## ACACB acetyl-CoA carboxylase beta in Sus scrofa

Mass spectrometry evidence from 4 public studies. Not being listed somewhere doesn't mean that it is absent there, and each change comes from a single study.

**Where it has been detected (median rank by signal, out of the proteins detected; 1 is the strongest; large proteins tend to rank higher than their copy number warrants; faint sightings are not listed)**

right ventricle	rank 1800 of 5000 (1 study)
left atrium	rank 1900 of 5200 (1 study)
right atrium	rank 2000 of 5200 (1 study)
left ventricle	rank 2000 of 5000 (1 study)
pancreas	rank 2700 of 6900 (1 study)

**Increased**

6 months vs 0 months old, large-body Lijiang pigs — longissimus dorsi muscle of large-body Lijiang pigs — 1.9× (n=3)

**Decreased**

Duchenne muscular dystrophy model (DMD exon 52 deletion) vs wild type — skeletal muscle (tibialis cranialis) of 3.5-month-old pigs — 2.6× (n=3)